## Schizosaccharomyces pombe SPCC1450.10c Cytosolic Fe-S cluster assembly factor NAR1 homolog

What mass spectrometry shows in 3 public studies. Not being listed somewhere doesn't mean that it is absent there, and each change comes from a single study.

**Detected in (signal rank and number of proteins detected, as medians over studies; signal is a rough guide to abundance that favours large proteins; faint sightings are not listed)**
  cultured cells [#2100 of 3600 (1 study)]

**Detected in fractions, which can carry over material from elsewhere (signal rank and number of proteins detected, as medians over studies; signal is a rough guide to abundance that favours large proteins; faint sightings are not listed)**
  cultured cells, culture medium [#400 of 2800 (1 study)]

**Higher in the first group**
  phosphate starvation for 12 h vs phosphate-replete medium, in culture medium of Schizosaccharomyces pombe cells grown in defined synthetic medium for 12 h: 2x (n=3)

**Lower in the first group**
  phosphate-free medium for 4 h vs before starvation, in Schizosaccharomyces pombe whole-cell lysates: 1.4x
  phosphate-free medium for 8 h vs before starvation, in Schizosaccharomyces pombe whole-cell lysates: 1.5x
  phosphate-free medium for 12 h vs before starvation, in Schizosaccharomyces pombe whole-cell lysates: 1.4x